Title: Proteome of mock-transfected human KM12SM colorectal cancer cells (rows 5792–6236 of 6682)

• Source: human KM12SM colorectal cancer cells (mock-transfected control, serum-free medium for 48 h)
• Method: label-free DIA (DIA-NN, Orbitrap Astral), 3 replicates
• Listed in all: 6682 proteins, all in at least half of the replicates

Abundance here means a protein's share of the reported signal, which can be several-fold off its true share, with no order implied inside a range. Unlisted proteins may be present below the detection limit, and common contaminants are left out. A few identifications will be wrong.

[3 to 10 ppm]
gene,name
ABCC3,ATP-binding cassette sub-family C member 3
ABCC5,ATP-binding cassette sub-family C member 5
ABHD17B,Alpha/beta hydrolase domain-containing protein 17B
ABHD4,(Lyso)-N-acylphosphatidylethanolamine lipase
ACOT11,Acyl-coenzyme A thioesterase 11
ADCK1,AarF domain-containing protein kinase 1
ADCY6,Adenylate cyclase type 6
ADGRG6,Adhesion G-protein coupled receptor G6
AGAP1,"Arf-GAP with GTPase, ANK repeat and PH domain-containing protein 1"
AGTRAP,Type-1 angiotensin II receptor-associated protein
AKAP13,A-kinase anchor protein 13
AKR1B10,Aldo-keto reductase family 1 member B10
AKR1C2/AKR1C1,Aldo-keto reductase family 1 member C2
ALAS1,"5-aminolevulinate synthase, non-specific, mitochondrial"
ALKBH2,DNA oxidative demethylase ALKBH2
ALS2,Alsin
AMMECR1,Nuclear protein AMMECR1
AMZ2,Archaemetzincin-2
AP1AR,AP-1 complex-associated regulatory protein
AP3S1,AP-3 complex subunit sigma-1
AP5S1,AP-5 complex subunit sigma-1
AP5Z1,AP-5 complex subunit zeta-1
APEX2,DNA-(apurinic or apyrimidinic site) endonuclease 2
ARID5B,AT-rich interactive domain-containing protein 5B
ARMC9,LisH domain-containing protein ARMC9
ASPM,Abnormal spindle-like microcephaly-associated protein
ASXL2,Putative Polycomb group protein ASXL2
ATAD2,ATPase family AAA domain-containing protein 2
ATP2C2,Calcium-transporting ATPase type 2C member 2
ATP8A1,Phospholipid-transporting ATPase IA
B4GALT5,"Beta-1,4-galactosyltransferase 5"
BACE2,Beta-secretase 2
BANP,Protein BANP
BAP1,Ubiquitin carboxyl-terminal hydrolase BAP1
BCAS3,BCAS3 microtubule associated cell migration factor
BCL2L13,Bcl-2-like protein 13
BCOR,BCL-6 corepressor
BLTP3A,Bridge-like lipid transfer protein family member 3A
BORCS5,BLOC-1-related complex subunit 5
BRIP1,Fanconi anemia group J protein
BRMS1,Breast cancer metastasis-suppressor 1
BSCL2,Seipin
BTBD1,BTB/POZ domain-containing protein 1
BTN2A1,Butyrophilin subfamily 2 member A1
C19orf47,Uncharacterized protein C19orf47
CABLES1,CDK5 and ABL1 enzyme substrate 1
CALCOCO1,Calcium-binding and coiled-coil domain-containing protein 1
CARD11,Caspase recruitment domain-containing protein 11
CASP10,Caspase-10
CBR4,3-oxoacyl-[acyl-carrier-protein] reductase
CCDC90B,"Coiled-coil domain-containing protein 90B, mitochondrial"
CCDC9B,Coiled-coil domain-containing protein 9B
CCNL2,Cyclin-L2
CCNT2,Cyclin-T2
CCP110,Centriolar coiled-coil protein of 110 kDa
CDC7,Cell division cycle 7-related protein kinase
CDR2L,Cerebellar degeneration-related protein 2-like
CENPB,Major centromere autoantigen B
CENPQ,Centromere protein Q
CEP350,Centrosome-associated protein 350
CERS2,Ceramide synthase 2
CHMP3,Charged multivesicular body protein 3
CIC,Protein capicua homolog
CKAP2L,Cytoskeleton-associated protein 2-like
CLCN2,Chloride channel protein 2
CLEC11A,C-type lectin domain family 11 member A
CLEC16A,Protein CLEC16A
CMTR2,Cap-specific mRNA (nucleoside-2'-O-)-methyltransferase 2
CNKSR1,Connector enhancer of kinase suppressor of ras 1
COL1A1,Collagen alpha-1(I) chain
COQ3,"Ubiquinone biosynthesis O-methyltransferase, mitochondrial"
CORO1A,Coronin-1A
CREBBP,CREB-binding protein
CRTC1,CREB-regulated transcription coactivator 1
CRYM,Ketimine reductase mu-crystallin
CSPP1,Centrosome and spindle pole-associated protein 1
CTDSPL,CTD small phosphatase-like protein
CTNNAL1,Alpha-catulin
CXXC1,CXXC-type zinc finger protein 1
DAAM1,Disheveled-associated activator of morphogenesis 1
DAB2IP,Disabled homolog 2-interacting protein
DCAF10,DDB1- and CUL4-associated factor 10
DCUN1D4,DCN1-like protein 4
DDX12P,Putative ATP-dependent DNA helicase DDX12
DDX60,Probable ATP-dependent RNA helicase DDX60
DEPDC7,DEP domain-containing protein 7
DGKE,Diacylglycerol kinase epsilon
DGKZ,Diacylglycerol kinase zeta
DGUOK,"Deoxyguanosine kinase, mitochondrial"
DHRS13,Dehydrogenase/reductase SDR family member 13
DHRS2,"Dehydrogenase/reductase SDR family member 2, mitochondrial"
DNAJB14,DnaJ homolog subfamily B member 14
DOCK11,Dedicator of cytokinesis protein 11
DOK1,Docking protein 1
DPY19L1,Protein C-mannosyl-transferase DPY19L1
DPY19L4,Probable C-mannosyltransferase DPY19L4
DTNBP1,Dysbindin
DTX2,Probable E3 ubiquitin-protein ligase DTX2
DVL1/DVL1P1,Segment polarity protein dishevelled homolog DVL-1
DYNC2I2,Cytoplasmic dynein 2 intermediate chain 2
EEF1AKMT4,EEF1A lysine methyltransferase 4
EFR3A,Protein EFR3 homolog A
EIF2AK3,Eukaryotic translation initiation factor 2-alpha kinase 3
EIF4E2,Eukaryotic translation initiation factor 4E type 2
ELF1,ETS-related transcription factor Elf-1
ENGASE,Cytosolic endo-beta-N-acetylglucosaminidase
ENTPD6,Ectonucleoside triphosphate diphosphohydrolase 6
ENTR1,Endosome-associated-trafficking regulator 1
EPHB2,Ephrin type-B receptor 2
ERCC6,DNA excision repair protein ERCC-6
ERCC8,DNA excision repair protein ERCC-8
EXTL3,Exostosin-like 3
F8A1,40-kDa huntingtin-associated protein
FAM185A,Protein FAM185A
FAM204A,Protein FAM204A
FAM234A,Protein FAM234A
FAM83F,Protein FAM83F
FANCB,Fanconi anemia group B protein
FBH1,F-box DNA helicase 1
FBXO3,F-box only protein 3
FER,Tyrosine-protein kinase Fer
FKBP7,Peptidyl-prolyl cis-trans isomerase FKBP7
FLVCR1,Choline/ethanolamine transporter FLVCR1
FPGT,Fucose-1-phosphate guanylyltransferase
FURIN,Furin
FUT11,GDP-fucose protein O-fucosyltransferase 4
GAB2,GRB2-associated-binding protein 2
GBP2,Guanylate-binding protein 2
GCHFR,GTP cyclohydrolase 1 feedback regulatory protein
GFER,FAD-linked sulfhydryl oxidase ALR
GPA33,Cell surface A33 antigen
GTF2IRD1,General transcription factor II-I repeat domain-containing protein 1
HEATR6,HEAT repeat-containing protein 6
HELQ,Helicase POLQ-like
HEXIM2,Protein HEXIM2
HGFAC,Hepatocyte growth factor activator serine protease
HMG20A,High mobility group protein 20A
HMG20B,SWI/SNF-related matrix-associated actin-dependent regulator of chromatin subfamily E member 1-related
HOMEZ,Homeobox and leucine zipper protein Homez
IFT56,Intraflagellar transport protein 56
IGFBP2,Insulin-like growth factor-binding protein 2
INAVA,Innate immunity activator protein
INPP4B,Inositol polyphosphate 4-phosphatase type II
INPP5K,Inositol polyphosphate 5-phosphatase K
INTS15,Integrator complex subunit 15
IPO13,Importin-13
IREB2,Iron-responsive element-binding protein 2
ISG20,Interferon-stimulated gene 20 kDa protein
ITFG1,T-cell immunomodulatory protein
ITGA3,Integrin alpha-3
ITPKA,Inositol-trisphosphate 3-kinase A
ITPKC,Inositol-trisphosphate 3-kinase C
ITPR3,"Inositol 1,4,5-trisphosphate-gated calcium channel ITPR3"
JAG1,Protein jagged-1
KBTBD2,Kelch repeat and BTB domain-containing protein 2
KBTBD6,Kelch repeat and BTB domain-containing protein 6
KCTD14,BTB/POZ domain-containing protein KCTD14
KDM4A,Lysine-specific demethylase 4A
KIF13A,Kinesin-like protein KIF13A
KLF13,Krueppel-like factor 13
KLF16,Krueppel-like factor 16
KLHL26,Kelch-like protein 26
KLHL7,Kelch-like protein 7
L3MBTL3,Lethal(3)malignant brain tumor-like protein 3
LAMC2,Laminin subunit gamma-2
LAMP2,Lysosome-associated membrane glycoprotein 2
LATS1,Serine/threonine-protein kinase LATS1
LCN2,Neutrophil gelatinase-associated lipocalin
LCOR,Ligand-dependent corepressor
LDHD,"Probable D-lactate dehydrogenase, mitochondrial"
LGR4,Leucine-rich repeat-containing G-protein coupled receptor 4
LIMD1,LIM domain-containing protein 1
LIN54,Protein lin-54 homolog
LRIG1,Leucine-rich repeats and immunoglobulin-like domains protein 1
LRRC41,Leucine-rich repeat-containing protein 41
LSM1,U6 snRNA-associated Sm-like protein LSm1
LTBR,Tumor necrosis factor receptor superfamily member 3
MAGI3,"Membrane-associated guanylate kinase, WW and PDZ domain-containing protein 3"
MAN1A1,"Mannosyl-oligosaccharide 1,2-alpha-mannosidase IA"
MAP2K7,Dual specificity mitogen-activated protein kinase kinase 7
MAP3K21,Mitogen-activated protein kinase kinase kinase 21
MARVELD2,MARVEL domain-containing protein 2
MAST3,Microtubule-associated serine/threonine-protein kinase 3
MAZ,Myc-associated zinc finger protein
MCEE,"Methylmalonyl-CoA epimerase, mitochondrial"
MDC1,Mediator of DNA damage checkpoint protein 1
MDK,Midkine
MED13,Mediator of RNA polymerase II transcription subunit 13
MED22,Mediator of RNA polymerase II transcription subunit 22
MED8,Mediator of RNA polymerase II transcription subunit 8
MFSD6,Major facilitator superfamily domain-containing protein 6
MGA,MAX gene-associated protein
MIB1,E3 ubiquitin-protein ligase MIB1
MICALL1,MICAL-like protein 1
MIDEAS,Mitotic deacetylase-associated SANT domain protein
MIS18BP1,Mis18-binding protein 1
MKLN1,Muskelin
MKNK1,MAP kinase-interacting serine/threonine-protein kinase 1
MLLT6,Protein AF-17
MON2,Protein MON2 homolog
MRPL12,Large ribosomal subunit protein bL12m
MSANTD4,Myb/SANT-like DNA-binding domain-containing protein 4
MSL1,Male-specific lethal 1 homolog
MSL3,MSL complex subunit 3
MST1R,Macrophage-stimulating protein receptor
MT-ND4,NADH-ubiquinone oxidoreductase chain 4
MTARC1,Mitochondrial amidoxime-reducing component 1
MTERF4,"Transcription termination factor 4, mitochondrial"
MTF2,Metal-response element-binding transcription factor 2
MTG1,Mitochondrial ribosome-associated GTPase 1
MTMR10,Myotubularin-related protein 10
MTMR12,Myotubularin-related protein 12
MVB12B,Multivesicular body subunit 12B
MYL6B,Myosin light chain 6B
MYORG,Myogenesis-regulating glycosidase
MYZAP,Myocardial zonula adherens protein
NAAA,N-acylethanolamine-hydrolyzing acid amidase
NCOR2,Nuclear receptor corepressor 2
NDEL1,Nuclear distribution protein nudE-like 1
NEK2,Serine/threonine-protein kinase Nek2
NEK4,Serine/threonine-protein kinase Nek4
NET1,Neuroepithelial cell-transforming gene 1 protein
NEU3,Sialidase-3
NF1,Neurofibromin
NFX1,Transcriptional repressor NF-X1
NGRN,Neugrin
NHEJ1,Non-homologous end-joining factor 1
NHS,Actin remodeling regulator NHS
NLRX1,NLR family member X1
NMNAT3,Nicotinamide/nicotinic acid mononucleotide adenylyltransferase 3
NOTCH1,Neurogenic locus notch homolog protein 1
NPRL3,GATOR1 complex protein NPRL3
NR2C2,Nuclear receptor subfamily 2 group C member 2
NRBP2,Nuclear receptor-binding protein 2
NSUN3,"tRNA (cytosine(34)-C(5))-methyltransferase, mitochondrial"
NUDT18,8-oxo-dGDP phosphatase NUDT18
NUDT8,Mitochondrial coenzyme A diphosphatase NUDT8
NUP42,Nucleoporin NUP42
OFD1,Centriole and centriolar satellite protein OFD1
OGFOD3,2-oxoglutarate and iron-dependent oxygenase domain-containing protein 3
OPHN1,Oligophrenin-1
ORAI1,Calcium release-activated calcium channel protein 1
OSTM1,Osteopetrosis-associated transmembrane protein 1
PACS1,Phosphofurin acidic cluster sorting protein 1
PALM2AKAP2,PALM2-AKAP2 fusion protein
PANK3,Pantothenate kinase 3
PAPOLG,Poly(A) polymerase gamma
PARD3,Partitioning defective 3 homolog
PCLAF,PCNA-associated factor
PCNT,Pericentrin
PDK2,"[Pyruvate dehydrogenase (acetyl-transferring)] kinase isozyme 2, mitochondrial"
PFDN5,Prefoldin subunit 5
PFKFB4,"6-phosphofructo-2-kinase/fructose-2,6-bisphosphatase 4"
PGAP1,GPI inositol-deacylase
PHACTR2,Phosphatase and actin regulator 2
PHAF1,Phagosome assembly factor 1
PHF20L1,PHD finger protein 20-like protein 1
PHPT1,14 kDa phosphohistidine phosphatase
PI4K2B,Phosphatidylinositol 4-kinase type 2-beta
PICK1,PRKCA-binding protein
PIGG,"GPI ethanolamine phosphate transferase 2, catalytic subunit"
PIGN,GPI ethanolamine phosphate transferase 1
PIGW,Glucosaminyl-phosphatidylinositol-acyltransferase PIGW
PIKFYVE,1-phosphatidylinositol 3-phosphate 5-kinase
PIP4P1,"Type 1 phosphatidylinositol 4,5-bisphosphate 4-phosphatase"
PLCL2,Inactive phospholipase C-like protein 2
PLEKHG1,Pleckstrin homology domain-containing family G member 1
PLEKHG4,Puratrophin-1
PLPP3,Phospholipid phosphatase 3
PNMA1,Paraneoplastic antigen Ma1
PNPLA2,Patatin-like phospholipase domain-containing protein 2
POMP,Proteasome maturation protein
POT1,Protection of telomeres protein 1
PPARG,Peroxisome proliferator-activated receptor gamma
PPP1R13B,Apoptosis-stimulating of p53 protein 1
PPP1R9A,Neurabin-1
PPP3CC,Serine/threonine-protein phosphatase 2B catalytic subunit gamma isoform
PRKAG2,5'-AMP-activated protein kinase subunit gamma-2
PRKAR1B,cAMP-dependent protein kinase type I-beta regulatory subunit
PRMT9,Protein arginine N-methyltransferase 9
PRR12,Proline-rich protein 12
PRR14,Proline-rich protein 14
PRR5,Proline-rich protein 5
PTPRA,Receptor-type tyrosine-protein phosphatase alpha
PTS,6-pyruvoyl tetrahydrobiopterin synthase
PUM2,Pumilio homolog 2
PUS3,tRNA pseudouridine(38/39) synthase
PXK,PX domain-containing protein kinase-like protein
PYCARD,Apoptosis-associated speck-like protein containing a CARD
QKI,KH domain-containing RNA-binding protein QKI
QSER1,Glutamine and serine-rich protein 1
RAB12,Ras-related protein Rab-12
RAB3IP,Rab-3A-interacting protein
RAB4B,Ras-related protein Rab-4B
RAD51C,DNA repair protein RAD51 homolog 3
RAMAC,RNA guanine-N7 methyltransferase activating subunit
RASA2,Ras GTPase-activating protein 2
RASSF6,Ras association domain-containing protein 6
RBKS,Ribokinase
RCCD1,RCC1 domain-containing protein 1
RCN3,Reticulocalbin-3
RECQL4,ATP-dependent DNA helicase Q4
RFWD3,E3 ubiquitin-protein ligase RFWD3
RGPD5,RANBP2-like and GRIP domain-containing protein 5/6
RIPK4,Receptor-interacting serine/threonine-protein kinase 4
RLIG1,RNA ligase 1
RNF170,E3 ubiquitin-protein ligase RNF170
RNPC3,RNA-binding region-containing protein 3
RPAP2,Putative RNA polymerase II subunit B1 CTD phosphatase RPAP2
RPS6KA5,Ribosomal protein S6 kinase alpha-5
RSAD1,"Radical S-adenosyl methionine domain-containing protein 1, mitochondrial"
RSPRY1,RING finger and SPRY domain-containing protein 1
RSRC1,Serine/Arginine-related protein 53
RUFY2,RUN and FYVE domain-containing protein 2
RUFY3,Protein RUFY3
RUNX2,Runt-related transcription factor 2
SAMD8,Sphingomyelin synthase-related protein 1
SAMD9,Sterile alpha motif domain-containing protein 9
SAV1,Protein salvador homolog 1
SBF1,Myotubularin-related protein 5
SCAP,Sterol regulatory element-binding protein cleavage-activating protein
SECISBP2,Selenocysteine insertion sequence-binding protein 2
SEMA3A,Semaphorin-3A
SERAC1,Protein SERAC1
SESTD1,SEC14 domain and spectrin repeat-containing protein 1
SETDB1,Histone-lysine N-methyltransferase SETDB1
SFT2D3,Vesicle transport protein SFT2C
SGPP2,Sphingosine-1-phosphate phosphatase 2
SH3PXD2A,SH3 and PX domain-containing protein 2A
SHANK2,SH3 and multiple ankyrin repeat domains protein 2
SHPRH,E3 ubiquitin-protein ligase SHPRH
SIPA1L3,Signal-induced proliferation-associated 1-like protein 3
SLC12A4,Solute carrier family 12 member 4
SLC19A1,Reduced folate transporter
SLC22A3,Solute carrier family 22 member 3
SLC25A16,Solute carrier family 25 member 16
SLC25A6,ADP/ATP translocase 3
SLC38A7,Sodium-coupled neutral amino acid transporter 7
SLC41A3,Solute carrier family 41 member 3
SLC6A8,Sodium- and chloride-dependent creatine transporter 1
SMPDL3B,Acid sphingomyelinase-like phosphodiesterase 3b
SMURF1,E3 ubiquitin-protein ligase SMURF1
SNX13,Sorting nexin-13
SNX7,Sorting nexin-7
SORBS1,Sorbin and SH3 domain-containing protein 1
SORBS3,Vinexin
SORL1,Sortilin-related receptor
SP3,Transcription factor Sp3
SPTY2D1,Protein SPT2 homolog
SREBF2,Sterol regulatory element-binding protein 2
SRXN1,Sulfiredoxin-1
ST7,Suppressor of tumorigenicity 7 protein
STAT2,Signal transducer and activator of transcription 2
STAU2,Double-stranded RNA-binding protein Staufen homolog 2
STEAP3,Metalloreductase STEAP3
STON2,Stonin-2
SUFU,Suppressor of fused homolog
SYBU,Syntabulin
SYNE3,Nesprin-3
SYTL1,Synaptotagmin-like protein 1
TAF10,Transcription initiation factor TFIID subunit 10
TAF5L,TAF5-like RNA polymerase II p300/CBP-associated factor-associated factor 65 kDa subunit 5L
TAF8,Transcription initiation factor TFIID subunit 8
TBC1D2,TBC1 domain family member 2A
TCIRG1,V-type proton ATPase 116 kDa subunit a 3
TGFBR2,TGF-beta receptor type-2
THADA,tRNA (32-2'-O)-methyltransferase regulator THADA
TIGAR,"Fructose-2,6-bisphosphatase TIGAR"
TMC5,Transmembrane channel-like protein 5
TMEM102,Transmembrane protein 102
TMEM131,Transmembrane protein 131
TMEM132A,Transmembrane protein 132A
TMEM161A,Transmembrane protein 161A
TMEM200A,Transmembrane protein 200A
TMEM237,Transmembrane protein 237
TMEM248,Transmembrane protein 248
TMEM259,Membralin
TMEM263,Transmembrane protein 263
TMEM94,Transmembrane protein 94
TMOD2,Tropomodulin-2
TMT1A,Thiol S-methyltransferase TMT1A
TNFRSF10D,Tumor necrosis factor receptor superfamily member 10D
TNRC18,Trinucleotide repeat-containing gene 18 protein
TNRC6A,Trinucleotide repeat-containing gene 6A protein
TPCN1,Two pore channel protein 1
TPPP3,Tubulin polymerization-promoting protein family member 3
TRAF7,E3 ubiquitin-protein ligase TRAF7
TRAFD1,TRAF-type zinc finger domain-containing protein 1
TRAPPC10,Trafficking protein particle complex subunit 10
TRAPPC5,Trafficking protein particle complex subunit 5
TRERF1,Transcriptional-regulating factor 1
TRIM14,Tripartite motif-containing protein 14
TRMT61A,tRNA (adenine(58)-N(1))-methyltransferase catalytic subunit TRMT61A
TROAP,Tastin
TSC22D2,TSC22 domain family protein 2
TSC22D4,TSC22 domain family protein 4
TSPYL1,Testis-specific Y-encoded-like protein 1
TSR2,Pre-rRNA-processing protein TSR2 homolog
TTC17,Tetratricopeptide repeat protein 17
TTC21B,Tetratricopeptide repeat protein 21B
TTL,Tubulin--tyrosine ligase
TUFT1,Tuftelin
TXNL4B,Thioredoxin-like protein 4B
UBE3B,Ubiquitin-protein ligase E3B
UBE3D,E3 ubiquitin-protein ligase E3D
UBL7,Ubiquitin-like protein 7
UBN1,Ubinuclein-1
UBQLN2,Ubiquilin-2
UCHL3,Ubiquitin carboxyl-terminal hydrolase isozyme L3
UGCG,Ceramide glucosyltransferase
UNK,RING finger protein unkempt homolog
UPF3A,Regulator of nonsense transcripts 3A
URGCP,Up-regulator of cell proliferation
USP25,Ubiquitin carboxyl-terminal hydrolase 25
USP40,Ubiquitin carboxyl-terminal hydrolase 40
UVRAG,UV radiation resistance-associated gene protein
VGLL4,Transcription cofactor vestigial-like protein 4
VMA22,Vacuolar ATPase assembly protein VMA22
VPS26B,Vacuolar protein sorting-associated protein 26B
VPS41,Vacuolar protein sorting-associated protein 41 homolog
WASF1,Actin-binding protein WASF1
WDR35,WD repeat-containing protein 35
WDR54,WD repeat-containing protein 54
WDR83,WD repeat domain-containing protein 83
WDR89,WD repeat-containing protein 89
WHAMM,"WASP homolog-associated protein with actin, membranes and microtubules"
XRCC3,DNA repair protein XRCC3
ZBTB1,Zinc finger and BTB domain-containing protein 1
ZBTB21,Zinc finger and BTB domain-containing protein 21
ZC3H10,Zinc finger CCCH domain-containing protein 10
ZC3H3,Zinc finger CCCH domain-containing protein 3
ZCCHC3,Zinc finger CCHC domain-containing protein 3
ZFAND5,AN1-type zinc finger protein 5
ZFC3H1,Zinc finger C3H1 domain-containing protein
ZFP62,Zinc finger protein 62 homolog
ZFYVE9,Zinc finger FYVE domain-containing protein 9
ZNF281,Zinc finger protein 281
ZNF48,Zinc finger protein 48
ZNF574,Zinc finger protein 574
ZNF609,Zinc finger protein 609
ZNF611,Zinc finger protein 611
ZNF93,Zinc finger protein 93
ZNFX1,NFX1-type zinc finger-containing protein 1
ZSWIM8,Zinc finger SWIM domain-containing protein 8
ZYG11B,Protein zyg-11 homolog B